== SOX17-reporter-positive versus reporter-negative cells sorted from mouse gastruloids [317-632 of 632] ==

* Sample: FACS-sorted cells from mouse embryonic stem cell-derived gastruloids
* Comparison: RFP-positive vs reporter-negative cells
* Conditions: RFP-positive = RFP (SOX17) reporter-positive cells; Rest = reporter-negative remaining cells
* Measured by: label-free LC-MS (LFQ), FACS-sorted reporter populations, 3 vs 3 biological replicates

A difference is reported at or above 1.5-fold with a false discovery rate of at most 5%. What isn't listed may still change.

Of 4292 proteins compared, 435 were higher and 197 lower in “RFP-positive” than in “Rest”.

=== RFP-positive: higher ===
Echinoderm microtubule-associated protein-like 2 (Eml2): 1.9-fold, 3/3 agree; Cysteine and glycine-rich protein 2 (Csrp2): 1.9-fold, 3/3 agree; Mechanosensitive cation channel TMEM63B (Tmem63b): 1.9-fold, 3/3 agree; Cystathionine gamma-lyase (Cth): 1.9-fold, 3/3 agree; V-type proton ATPase subunit S1 (Atp6ap1): 1.9-fold, 3/3 agree; Aminopeptidase B (Rnpep): 1.9-fold, 3/3 agree; Signal peptide peptidase (Hm13): 1.9-fold, 3/3 agree; Argininosuccinate synthase (Ass1): 1.9-fold, 3/3 agree; Acyl carrier protein, mitochondrial (Ndufab1): 1.9-fold, 3/3 agree; Obscurin-like protein 1 (Obsl1): 1.9-fold, 3/3 agree.
Radixin (Rdx): 1.9-fold, 3/3 agree; Dihydropyrimidinase-related protein 3 (Dpysl3): 1.9-fold, 3/3 agree; Lysosomal alpha-glucosidase (Gaa): 1.9-fold, 3/3 agree; Lysosomal protective protein (Ctsa): 1.9-fold, 3/3 agree; Caspase-6 (Casp6): 1.9-fold, 3/3 agree; Procathepsin L (Ctsl): 1.9-fold, 3/3 agree; N-acylglucosamine 2-epimerase (Renbp): 1.9-fold, 3/3 agree; Estradiol 17-beta-dehydrogenase 11 (Hsd17b11): 1.9-fold, 3/3 agree; Protein dpy-30 homolog (Dpy30): 1.9-fold, 3/3 agree; Thioredoxin domain-containing protein 17 (Txndc17): 1.9-fold, 3/3 agree.
Calmodulin-regulated spectrin-associated protein 3 (Camsap3): 1.9-fold, 3/3 agree; Cathepsin D (Ctsd): 1.9-fold, 3/3 agree; Phosphatidylcholine transfer protein (Pctp): 1.9-fold, 3/3 agree; Surfeit locus protein 4 (Surf4): 1.8-fold, 3/3 agree; Laminin subunit beta-1 (Lamb1): 1.8-fold, 3/3 agree; Lysosomal Pro-X carboxypeptidase (Prcp): 1.8-fold, 3/3 agree; Non-histone chromosomal protein HMG-14 (Hmgn1): 1.8-fold, 3/3 agree; Thioredoxin domain-containing protein 12 (Txndc12): 1.8-fold, 3/3 agree; Melanoma-associated antigen D1 (Maged2): 1.8-fold, 3/3 agree; DNA (cytosine-5)-methyltransferase 3B (Dnmt3b): 1.8-fold, 3/3 agree.
Alpha-2-macroglobulin receptor-associated protein (Lrpap1): 1.8-fold, 3/3 agree; Large ribosomal subunit protein eL37 (Rpl37): 1.8-fold, 3/3 agree; Syntaxin-binding protein 3 (Stxbp3): 1.8-fold, 3/3 agree; Beta-glucuronidase (Gusb): 1.8-fold, 3/3 agree; Peroxisomal N(1)-acetyl-spermine/spermidine oxidase (Paox): 1.8-fold, 3/3 agree; Brefeldin A-inhibited guanine nucleotide-exchange protein 1 (Arfgef1): 1.8-fold, 3/3 agree; 4-trimethylaminobutyraldehyde dehydrogenase (Aldh9a1): 1.8-fold, 3/3 agree; Enoyl-CoA delta isomerase 1, mitochondrial (Eci1): 1.8-fold, 3/3 agree; Branched-chain-amino-acid aminotransferase, mitochondrial (Bcat2): 1.8-fold, 3/3 agree; Glutathione S-transferase Mu 1 (Gstm1): 1.8-fold, 3/3 agree.
EH domain-containing protein 1 (Ehd1): 1.8-fold, 3/3 agree; Peroxidasin homolog (Pxdn): 1.8-fold, 3/3 agree; Serpin B6 (Serpinb6): 1.8-fold, 3/3 agree; Citramalyl-CoA lyase, mitochondrial (Clybl): 1.8-fold, 3/3 agree; Hydroxyacyl-coenzyme A dehydrogenase, mitochondrial (Hadh): 1.8-fold, 3/3 agree; Exonuclease 3'-5' domain-containing protein 2 (Exd2): 1.8-fold, 3/3 agree; Paladin (Pald1): 1.8-fold, 3/3 agree; Protein PALS1 (Pals1): 1.8-fold, 2/2 agree; GDP-D-glucose phosphorylase 1 (Gdpgp1): 1.8-fold, 3/3 agree; Ribonuclease T2-B (Rnaset2b/Rnaset2a): 1.8-fold, 2/2 agree.
Transcription factor p65 (Rela): 1.8-fold, 3/3 agree; L-lactate dehydrogenase B chain (Ldhb): 1.8-fold, 3/3 agree; Flavin reductase (NADPH) (Blvrb): 1.7-fold, 3/3 agree; SH3 and PX domain-containing protein 2B (Sh3pxd2b): 1.7-fold, 3/3 agree; SCY1-like protein 2 (Scyl2): 1.7-fold, 3/3 agree; WASH complex subunit 2 (Washc2): 1.7-fold, 3/3 agree; Proteasome activator complex subunit 1 (Psme1): 1.7-fold, 3/3 agree; CDP-diacylglycerol--inositol 3-phosphatidyltransferase (Cdipt): 1.7-fold, 3/3 agree; Equilibrative nucleoside transporter 1 (Slc29a1): 1.7-fold, 3/3 agree; Lysosomal acid phosphatase (Acp2): 1.7-fold, 3/3 agree.
[Pyruvate dehydrogenase (acetyl-transferring)] kinase isozyme 1, mitochondrial (Pdk1): 1.7-fold, 3/3 agree; Liprin-beta-1 (Ppfibp1): 1.7-fold, 3/3 agree; Gamma-glutamylcyclotransferase (Ggct): 1.7-fold, 3/3 agree; ATP synthase F(0) complex subunit k, mitochondrial (Atp5mk): 1.7-fold, 3/3 agree; Mitogen-activated protein kinase kinase kinase kinase 4 (Map4k4): 1.7-fold, 3/3 agree; Acyl-coenzyme A thioesterase 9, mitochondrial (Acot9/Acot10): 1.7-fold, 3/3 agree; Regulator of nonsense transcripts 2 (Upf2): 1.7-fold, 3/3 agree; Isocitrate dehydrogenase [NADP] cytoplasmic (Idh1): 1.7-fold, 3/3 agree; Phosphatidylinositol 3,4,5-trisphosphate 5-phosphatase 2 (Inppl1): 1.7-fold, 3/3 agree; Cathepsin B (Ctsb): 1.7-fold, 3/3 agree.
Glutathione S-transferase Mu 2 (Gstm2): 1.7-fold, 3/3 agree; H2B.U histone 2 (H2bu2/H2bc26): 1.7-fold, 3/3 agree; Short-chain specific acyl-CoA dehydrogenase, mitochondrial (Acads): 1.7-fold, 3/3 agree; Uroporphyrinogen decarboxylase (Urod): 1.7-fold, 3/3 agree; Protein kinase C delta type (Prkcd): 1.7-fold, 3/3 agree; Caspase-9 (Casp9): 1.7-fold, 3/3 agree; Leucine-rich repeat protein SHOC-2 (Shoc2): 1.7-fold, 3/3 agree; Very long-chain specific acyl-CoA dehydrogenase, mitochondrial (Acadvl): 1.7-fold, 3/3 agree; Annexin A7 (Anxa7): 1.7-fold, 3/3 agree; Phosphoglucomutase-1 (Pgm1): 1.7-fold, 3/3 agree.
Transmembrane emp24 domain-containing protein 7 (Tmed7): 1.7-fold, 3/3 agree; Glutamine--fructose-6-phosphate aminotransferase [isomerizing] 1 (Gfpt1): 1.7-fold, 3/3 agree; Glucosamine-6-phosphate deaminase 1 (Gnpda1): 1.7-fold, 3/3 agree; Unconventional myosin-XVIIIa (Myo18a): 1.7-fold, 3/3 agree; Large ribosomal subunit protein bL34m (Mrpl34): 1.7-fold, 3/3 agree; Lysosome-associated membrane glycoprotein 2 (Lamp2): 1.7-fold, 3/3 agree; Bifunctional coenzyme A synthase (Coasy): 1.7-fold, 3/3 agree; Myosin light polypeptide 6 (Myl6): 1.7-fold, 3/3 agree; Prenylcysteine oxidase 1 (Pcyox1): 1.7-fold, 3/3 agree; ER lumen protein-retaining receptor 1 (Kdelr1/Kdelr2): 1.7-fold, 3/3 agree.
Dedicator of cytokinesis protein 11 (Dock11): 1.7-fold, 3/3 agree; Glutamate dehydrogenase 1, mitochondrial (Glud1): 1.6-fold, 3/3 agree; Cyclin-dependent kinase 5 (Cdk5): 1.6-fold, 3/3 agree; Sorting nexin-9 (Snx9): 1.6-fold, 3/3 agree; Eukaryotic translation elongation factor 1 epsilon-1 (Eef1e1): 1.6-fold, 3/3 agree; Retinoid-inducible serine carboxypeptidase (Scpep1): 1.6-fold, 3/3 agree; Rho GTPase-activating protein 1 (Arhgap1): 1.6-fold, 3/3 agree; Inositol 1,4,5-trisphosphate-gated calcium channel ITPR1 (Itpr1): 1.6-fold, 3/3 agree; Core histone macro-H2A.1 (Macroh2a1): 1.6-fold, 3/3 agree; Conserved oligomeric Golgi complex subunit 1 (Cog1): 1.6-fold, 3/3 agree.
Long-chain-fatty-acid--CoA ligase 1 (Acsl1): 1.6-fold, 3/3 agree; Short/branched chain specific acyl-CoA dehydrogenase, mitochondrial (Acadsb): 1.6-fold, 3/3 agree; Mitochondrial 2-oxoglutarate/malate carrier protein (Slc25a11): 1.6-fold, 3/3 agree; Cathepsin Z (Ctsz): 1.6-fold, 3/3 agree; Serine/threonine-protein phosphatase PP1-beta catalytic subunit (Ppp1cb): 1.6-fold, 3/3 agree; Non-selective voltage-gated ion channel VDAC3 (Vdac3): 1.6-fold, 3/3 agree; Lysosomal thioesterase PPT2 (Ppt2): 1.6-fold, 3/3 agree; Lipoamide acyltransferase component of branched-chain alpha-keto acid dehydrogenase complex, mitochondrial (Dbt): 1.6-fold, 3/3 agree; Methylcrotonoyl-CoA carboxylase subunit alpha, mitochondrial (Mccc1): 1.6-fold, 3/3 agree; Derlin-1 (Derl1): 1.6-fold, 3/3 agree.
Copine-1 (Cpne1): 1.6-fold, 3/3 agree; Lysophosphatidic acid phosphatase type 6 (Acp6): 1.6-fold, 3/3 agree; NADH-ubiquinone oxidoreductase chain 5 (Mtnd5): 1.6-fold, 3/3 agree; Pyrroline-5-carboxylate reductase 2 (Pycr2): 1.6-fold, 3/3 agree; Zinc finger and SCAN domain-containing protein 21 (Zscan21): 1.6-fold, 3/3 agree; Transcription elongation factor SPT4-B (Supt4h1b/Supt4h1a): 1.6-fold, 3/3 agree; Putative hydrolase DDAH2 (Ddah2): 1.6-fold, 3/3 agree; A-kinase anchor protein 13 (Akap13): 1.6-fold, 3/3 agree; Histone H1.0 (H1-0): 1.6-fold, 3/3 agree; SPRY domain-containing protein 4 (Spryd4): 1.6-fold, 3/3 agree.
Erlin-2 (Erlin2): 1.6-fold, 3/3 agree; Lysozyme C-1 (Lyz1/Lyz2): 1.6-fold, 3/3 agree; UDP-glucose 6-dehydrogenase (Ugdh): 1.6-fold, 3/3 agree; Serpin H1 (Serpinh1): 1.6-fold, 3/3 agree; Small ribosomal subunit protein uS19 (Rps15): 1.6-fold, 3/3 agree; Tumor protein p53-inducible protein 11 (Trp53i11): 1.6-fold, 3/3 agree; Actin-related protein 2/3 complex subunit 1B (Arpc1b): 1.6-fold, 3/3 agree; H(+)/Cl(-) exchange transporter 5 (Clcn5): 1.6-fold, 3/3 agree; 3-ketoacyl-CoA thiolase, mitochondrial (Acaa2): 1.6-fold, 3/3 agree; STARD3 N-terminal-like protein (Stard3nl): 1.6-fold, 3/3 agree.
ATP synthase peripheral stalk subunit OSCP, mitochondrial (Atp5po): 1.6-fold, 3/3 agree; Serine/threonine-protein kinase PAK 4 (Pak4): 1.6-fold, 3/3 agree; NAD(P)H-hydrate epimerase (Naxe): 1.6-fold, 3/3 agree; Proteasome activator complex subunit 2 (Psme2): 1.6-fold, 3/3 agree; Retinal dehydrogenase 2 (Aldh1a2): 1.6-fold, 3/3 agree; Atlastin-2 (Atl2): 1.6-fold, 3/3 agree; Heat shock protein beta-1 (Hspb1): 1.6-fold, 3/3 agree; Mediator of RNA polymerase II transcription subunit 31 (Med31): 1.6-fold, 2/2 agree; ATP-binding cassette sub-family D member 3 (Abcd3): 1.6-fold, 3/3 agree; Ubiquitin-conjugating enzyme E2 D3 (Ube2d3): 1.6-fold, 3/3 agree.
Zinc finger C2HC domain-containing protein 1A (Zc2hc1a): 1.6-fold, 3/3 agree; Catenin beta-1 (Ctnnb1): 1.6-fold, 3/3 agree; Lipopolysaccharide-responsive and beige-like anchor protein (Lrba): 1.6-fold, 3/3 agree; Mannose-6-phosphate isomerase (Mpi): 1.6-fold, 3/3 agree; FAS-associated factor 2 (Faf2): 1.6-fold, 3/3 agree; GDP-Man:Man(3)GlcNAc(2)-PP-Dol alpha-1,2-mannosyltransferase (Alg11): 1.6-fold, 3/3 agree; ATP synthase F(0) complex subunit f, mitochondrial (Atp5mf): 1.6-fold, 3/3 agree; Long-chain specific acyl-CoA dehydrogenase, mitochondrial (Acadl): 1.6-fold, 3/3 agree; Small nuclear ribonucleoprotein E (Snrpe): 1.6-fold, 3/3 agree; Lys-63-specific deubiquitinase BRCC36 (Brcc3): 1.6-fold, 3/3 agree.
Xaa-Pro dipeptidase (Pepd): 1.6-fold, 3/3 agree; Alpha-galactosidase A (Gla): 1.6-fold, 3/3 agree; Tumor susceptibility gene 101 protein (Tsg101): 1.6-fold, 3/3 agree; Methylmalonyl-CoA mutase, mitochondrial (Mmut): 1.6-fold, 3/3 agree; Cell adhesion molecule 1 (Cadm1): 1.6-fold, 3/3 agree; Signal recognition particle receptor subunit alpha (Srpra): 1.6-fold, 3/3 agree; Transmembrane emp24 domain-containing protein 1 (Tmed1): 1.6-fold, 3/3 agree; Aflatoxin B1 aldehyde reductase member 2 (Akr7a2): 1.6-fold, 3/3 agree; Pyroglutamyl-peptidase 1 (Pgpep1): 1.6-fold, 2/2 agree; Cartilage-associated protein (Crtap): 1.6-fold, 3/3 agree.
Protein O-glucosyltransferase 3 (Poglut3): 1.5-fold, 3/3 agree; Medium-chain acyl-CoA ligase ACSF2, mitochondrial (Acsf2): 1.5-fold, 3/3 agree; Sorting nexin-3 (Snx3): 1.5-fold, 3/3 agree; Calpain-2 catalytic subunit (Capn2): 1.5-fold, 3/3 agree; Bromodomain-containing protein 1 (Brd1): 1.5-fold, 3/3 agree; Sodium/potassium-transporting ATPase subunit beta-1 (Atp1b1): 1.5-fold, 3/3 agree; Hydroxylysine kinase (Hykk): 1.5-fold, 3/3 agree; Perilipin-3 (Plin3): 1.5-fold, 3/3 agree; Mevalonate kinase (Mvk): 1.5-fold, 3/3 agree; Trafficking protein particle complex subunit 4 (Trappc4): 1.5-fold, 3/3 agree.
Ubiquitin-like modifier-activating enzyme 5 (Uba5): 1.5-fold, 3/3 agree; Peroxisomal membrane protein PMP34 (Slc25a17): 1.5-fold, 3/3 agree; Very long chain fatty acid elongase 1 (Elovl1): 1.5-fold, 3/3 agree; RCC1 and BTB domain-containing protein 2 (Rcbtb2): 1.5-fold, 2/2 agree; Cullin-7 (Cul7): 1.5-fold, 3/3 agree; Mitogen-activated protein kinase 3 (Mapk3): 1.5-fold, 3/3 agree; WD repeat and FYVE domain-containing protein 1 (Wdfy1): 1.5-fold, 3/3 agree; Core-binding factor subunit beta (Cbfb): 1.5-fold, 3/3 agree; Transmembrane 9 superfamily member 4 (Tm9sf4): 1.5-fold, 3/3 agree; Trifunctional enzyme subunit beta, mitochondrial (Hadhb): 1.5-fold, 3/3 agree.
Neutral alpha-glucosidase AB (Ganab): 1.5-fold, 3/3 agree; Medium-chain specific acyl-CoA dehydrogenase, mitochondrial (Acadm): 1.5-fold, 3/3 agree; Polypeptide N-acetylgalactosaminyltransferase 1 (Galnt1): 1.5-fold, 3/3 agree; Ribonuclease P protein subunit p40 (Rpp40): 1.5-fold, 3/3 agree; Mothers against decapentaplegic homolog 3 (Smad3): 1.5-fold, 3/3 agree; Polyunsaturated fatty acid lipoxygenase ALOX15 (Alox15): 1.5-fold, 3/3 agree; Transmembrane emp24 domain-containing protein 2 (Tmed2): 1.5-fold, 3/3 agree; Heme A synthase COX15 (Cox15): 1.5-fold, 3/3 agree; Vesicle-associated membrane protein 7 (Vamp7): 1.5-fold, 3/3 agree; Aspartyl aminopeptidase (Dnpep): 1.5-fold, 3/3 agree.
COMM domain-containing protein 9 (Commd9): 1.5-fold, 3/3 agree; Alpha-N-acetylglucosaminidase (Naglu): 1.5-fold, 3/3 agree; Glycogen phosphorylase, brain form (Pygb): 1.5-fold, 3/3 agree; Scaffold protein ILK (Ilk): 1.5-fold, 3/3 agree; Thioredoxin domain-containing protein 15 (Txndc15): 1.5-fold, 3/3 agree; F-box/WD repeat-containing protein 8 (Fbxw8): 1.5-fold, 3/3 agree; Catenin alpha-1 (Ctnna1): 1.5-fold, 3/3 agree; Tetraspanin-6 (Tspan6): 1.5-fold, 3/3 agree; Non-selective voltage-gated ion channel VDAC2 (Vdac2): 1.5-fold, 3/3 agree; Phosphoacetylglucosamine mutase (Pgm3): 1.5-fold, 3/3 agree.
Lysosomal alpha-mannosidase (Man2b1): 1.5-fold, 3/3 agree; Bcl-2-like protein 1 (Bcl2l1): 1.5-fold, 3/3 agree; Interferon regulatory factor 2-binding protein 1 (Irf2bp1): 1.5-fold, 3/3 agree; Long-chain fatty acid transport protein 3 (Slc27a3): 1.5-fold, 3/3 agree; GDP-fucose protein O-fucosyltransferase 1 (Pofut1): 1.5-fold, 3/3 agree; Receptor-type tyrosine-protein phosphatase zeta (Ptprz1): 1.5-fold, 3/3 agree; PDZ and LIM domain protein 5 (Pdlim5): 1.5-fold, 3/3 agree; Glycylpeptide N-tetradecanoyltransferase 2 (Nmt2): 1.5-fold, 3/3 agree; Argininosuccinate lyase (Asl): 1.5-fold, 3/3 agree.

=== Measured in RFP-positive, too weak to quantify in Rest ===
Pleckstrin homology domain-containing family G member 3 (Plekhg3): 3/3 replicates; Kynurenine--oxoglutarate transaminase 1 (Kyat1): 3/3 replicates; AN1-type zinc finger protein 1 (Zfand1): 3/3 replicates; Protein GPR107 (Gpr107): 3/3 replicates; Oxaloacetate tautomerase FAHD1, mitochondrial (Fahd1): 3/3 replicates; Phytanoyl-CoA dioxygenase, peroxisomal (Phyh): 3/3 replicates; Delta(3,5)-Delta(2,4)-dienoyl-CoA isomerase, mitochondrial (Ech1): 3/3 replicates; Nuclear receptor coactivator 6 (Ncoa6): 3/3 replicates; Rapamycin-insensitive companion of mTOR (Rictor): 3/3 replicates; Septin-8 (Septin8): 3/3 replicates.
Eomesodermin homolog (Eomes): 3/3 replicates; Phosphorylase b kinase regulatory subunit alpha, liver isoform (Phka2): 3/3 replicates; BAG family molecular chaperone regulator 4 (Bag4): 3/3 replicates; Maestro heat-like repeat-containing protein family member 1 (Mroh1): 3/3 replicates; Ephrin type-B receptor 2 (Ephb2): 3/3 replicates.

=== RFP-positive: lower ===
Histone-lysine N-methyltransferase 2B (Kmt2b): 1.7-fold, 2/2 agree; Sodium-coupled neutral amino acid symporter 1 (Slc38a1): 1.7-fold, 3/3 agree; Nesprin-2 (Syne2): 1.7-fold, 3/3 agree; PHD finger protein 6 (Phf6): 1.7-fold, 3/3 agree; POZ (BTB) and AT hook-containing zinc finger 1 (Patz1): 1.7-fold, 3/3 agree; Gephyrin (Gphn): 1.7-fold, 3/3 agree; NADH dehydrogenase [ubiquinone] 1 alpha subcomplex subunit 2 (Ndufa2): 1.7-fold, 3/3 agree; Chromobox protein homolog 5 (Cbx5): 1.7-fold, 3/3 agree; G patch domain-containing protein 4 (Gpatch4): 1.6-fold, 3/3 agree; Nuclear pore glycoprotein p62 (Nup62): 1.6-fold, 3/3 agree.
Alpha-internexin (Ina): 1.6-fold, 3/3 agree; Ubiquitin-associated protein 2 (Ubap2): 1.6-fold, 3/3 agree; Alkaline phosphatase, tissue-nonspecific isozyme (Alpl): 1.6-fold, 3/3 agree; Cyclin-dependent kinase 2-associated protein 1 (Cdk2ap1/Cdk2ap2): 1.6-fold, 3/3 agree; Barrier-to-autointegration factor (Banf1): 1.6-fold, 3/3 agree; YTH domain-containing family protein 2 (Ythdf2): 1.6-fold, 3/3 agree; Sal-like protein 2 (Sall2): 1.6-fold, 2/2 agree; Clustered mitochondria protein homolog (Cluh): 1.6-fold, 3/3 agree; HEAT repeat-containing protein 3 (Heatr3): 1.6-fold, 3/3 agree; U1 small nuclear ribonucleoprotein C (Snrpc): 1.6-fold, 3/3 agree.
Protein RUFY3 (Rufy3): 1.6-fold, 2/2 agree; BolA-like protein 1 (Bola1): 1.6-fold, 3/3 agree; Zinc finger SWIM domain-containing protein 4 (Zswim4): 1.6-fold, 3/3 agree; Transcription initiation factor IIA subunit 1 (Gtf2a1): 1.6-fold, 2/2 agree; Protein strawberry notch homolog 1 (Sbno1): 1.6-fold, 3/3 agree; Reticulon-3 (Rtn3): 1.6-fold, 3/3 agree; NF-kappa-B-repressing factor (Nkrf): 1.6-fold, 3/3 agree; Tyrosyl-DNA phosphodiesterase 2 (Tdp2): 1.6-fold, 3/3 agree; Protein SON (Son): 1.6-fold, 3/3 agree; Ring finger protein 113A2 (Rnf113a2): 1.6-fold, 2/2 agree.
LINE-1 type transposase domain-containing protein 1 (L1td1): 1.6-fold, 3/3 agree; Large ribosomal subunit protein mL49 (Mrpl49): 1.6-fold, 3/3 agree; A-kinase anchor protein 1, mitochondrial (Akap1): 1.6-fold, 3/3 agree; Chromodomain-helicase-DNA-binding protein 7 (Chd7): 1.6-fold, 3/3 agree; Apoptosis-enhancing nuclease (Aen): 1.6-fold, 3/3 agree; Ankyrin-3 (Ank3): 1.6-fold, 3/3 agree; Proline/serine-rich coiled-coil protein 1 (Psrc1): 1.6-fold, 3/3 agree; Eukaryotic translation initiation factor 4B (Eif4b): 1.6-fold, 3/3 agree; E3 ubiquitin-protein ligase NEDD4-like (Nedd4l): 1.6-fold, 3/3 agree; Cleavage and polyadenylation specificity factor subunit 6 (Cpsf6): 1.6-fold, 3/3 agree.
ER membrane protein complex subunit 10 (Emc10): 1.6-fold, 2/2 agree; GREB1-like protein (Greb1l): 1.6-fold, 3/3 agree; Tropomyosin beta chain (Tpm2): 1.6-fold, 3/3 agree; Zinc finger protein ZPR1 (Zpr1): 1.6-fold, 3/3 agree; 1-phosphatidylinositol 4,5-bisphosphate phosphodiesterase gamma-2 (Plcg2): 1.6-fold, 3/3 agree; Ubiquitin carboxyl-terminal hydrolase 3 (Usp3): 1.6-fold, 3/3 agree; Ras-related protein Rab-34 (Rab34): 1.6-fold, 3/3 agree; Heterochromatin protein 1-binding protein 3 (Hp1bp3): 1.6-fold, 3/3 agree; Aldo-keto reductase family 1 member B1 (Akr1b1): 1.6-fold, 3/3 agree; Activating transcription factor 7-interacting protein 1 (Atf7ip): 1.6-fold, 3/3 agree.
Prefoldin subunit 1 (Pfdn1): 1.6-fold, 3/3 agree; Scaffold attachment factor B1 (Safb): 1.6-fold, 3/3 agree; Myosin, light chain 12A, regulatory, non-sarcomeric (Myl12a): 1.6-fold, 3/3 agree; UPF0688 protein C1orf174 homolog (A430005L14Rik): 1.6-fold, 3/3 agree; Dihydropyrimidinase-related protein 2 (Dpysl2): 1.6-fold, 3/3 agree; Heterogeneous nuclear ribonucleoprotein H3 (Hnrnph3): 1.6-fold, 3/3 agree; Mismatch repair endonuclease PMS2 (Pms2): 1.6-fold, 3/3 agree; Thyroid hormone receptor-associated protein 3 (Thrap3): 1.6-fold, 3/3 agree; DBF4-type zinc finger-containing protein 2 homolog (Zdbf2): 1.6-fold, 3/3 agree; Tyrosine-protein kinase transmembrane receptor ROR2 (Ror2): 1.6-fold, 3/3 agree.
Protein CDV3 (Cdv3): 1.6-fold, 3/3 agree; DNA (cytosine-5)-methyltransferase 1 (Dnmt1): 1.5-fold, 3/3 agree; Pyrroline-5-carboxylate reductase 1, mitochondrial (Pycr1): 1.5-fold, 3/3 agree; Protein kinase C-binding protein 1 (Zmynd8): 1.5-fold, 3/3 agree; Outer mitochondrial transmembrane helix translocase (Atad1): 1.5-fold, 3/3 agree; Periphilin-1 (Pphln1): 1.5-fold, 3/3 agree; Histone-lysine N-methyltransferase EHMT1 (Ehmt1): 1.5-fold, 3/3 agree; Mitochondrial import inner membrane translocase subunit Tim13 (Timm13): 1.5-fold, 3/3 agree; Protein wntless homolog (Wls): 1.5-fold, 3/3 agree; Isoaspartyl peptidase/L-asparaginase (Asrgl1): 1.5-fold, 3/3 agree.
Glycerol-3-phosphate dehydrogenase, mitochondrial (Gpd2): 1.5-fold, 3/3 agree; RNA-binding protein Musashi homolog 1 (Msi1): 1.5-fold, 3/3 agree; Intraflagellar transport protein 22 homolog (Ift22): 1.5-fold, 3/3 agree; Smoothelin-like protein 2 (Smtnl2): 1.5-fold, 3/3 agree; Zinc finger CCHC domain-containing protein 3 (Zcchc3): 1.5-fold, 3/3 agree; Proteasome inhibitor PI31 subunit (Psmf1): 1.5-fold, 3/3 agree; Armadillo repeat-containing protein 1 (Armc1): 1.5-fold, 3/3 agree; G2 and S phase-expressed protein 1 (Gtse1): 1.5-fold, 3/3 agree; BolA-like protein 2 (Bola2): 1.5-fold, 3/3 agree; S-methyl-5'-thioadenosine phosphorylase (Mtap): 1.5-fold, 3/3 agree.
Polypyrimidine tract-binding protein 2 (Ptbp2): 1.5-fold, 3/3 agree; Tyrosine-protein kinase ABL2 (Abl2): 1.5-fold, 2/2 agree; Stearoyl-CoA desaturase 2 (Scd2/Scd3): 1.5-fold, 3/3 agree; Nucleolar protein 11 (Nol11): 1.5-fold, 3/3 agree; DNA polymerase alpha catalytic subunit (Pola1): 1.5-fold, 3/3 agree; Zinc finger CCCH domain-containing protein 18 (Zc3h18): 1.5-fold, 3/3 agree; ATPase family AAA domain-containing protein 5 (Atad5): 1.5-fold, 3/3 agree; Transcription intermediary factor 1-alpha (Trim24): 1.5-fold, 3/3 agree; Protein SAAL1 (Saal1): 1.5-fold, 3/3 agree; Single-stranded DNA-binding protein, mitochondrial (Ssbp1): 1.5-fold, 3/3 agree.
Protein DEK (Dek): 1.5-fold, 3/3 agree; Guanine nucleotide-binding protein G(I)/G(S)/G(O) subunit gamma-2 (Gng2): 1.5-fold, 3/3 agree.